Formin-like 1 (Fmnl1), Rattus norvegicus [A0A0G2JYU6]

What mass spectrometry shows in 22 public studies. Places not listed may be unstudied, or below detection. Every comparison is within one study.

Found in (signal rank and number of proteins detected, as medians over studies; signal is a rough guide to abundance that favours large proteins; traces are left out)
NR8383 cells; no. 510 of 6000 (1 study)
thymus; no. 970 of 3800 (1 study)
hippocampus; no. 1900 of 6800 (4 studies, 1700 to 2400)
biotube graft; no. 940 of 1600 (1 study)
lung; no. 2100 of 7600 (2 studies, 2000 to 2200)
frontal cortex; no. 2000 of 6700 (1 study)
kidney; no. 2400 of 7300 (3 studies, 2400 to 2900)
spinal cord; no. 2700 of 6700 (2 studies, 2600 to 2800)
neurointermediate lobe of pituitary; no. 2900 of 7400 (2 studies, 1900 to 3900)
nucleus accumbens; no. 2700 of 5900 (2 studies, 2600 to 2900)
skeletal muscle; no. 2200 of 3400 (1 study)
cerebellar white matter; no. 2600 of 4900 (1 study)
cerebellum molecular layer; no. 2700 of 5100 (1 study)
heart; no. 3100 of 6400 (3 studies, 1600 to 3300)
medial prefrontal cortex; no. 2700 of 4500 (1 study)
kidney tubules; no. 3600 of 5900 (1 study)

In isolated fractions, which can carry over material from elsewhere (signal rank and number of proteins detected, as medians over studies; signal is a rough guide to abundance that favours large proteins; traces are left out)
frontal cortex, synaptosomes; no. 1800 of 6700 (1 study)

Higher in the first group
MCAO with 7 days reperfusion vs sham [right cerebral cortex of adult rats]: 1.8× (n=4)

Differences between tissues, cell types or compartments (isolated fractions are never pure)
leg muscle vs kidney [Rattus norvegicus]: 1.5× higher (n=4)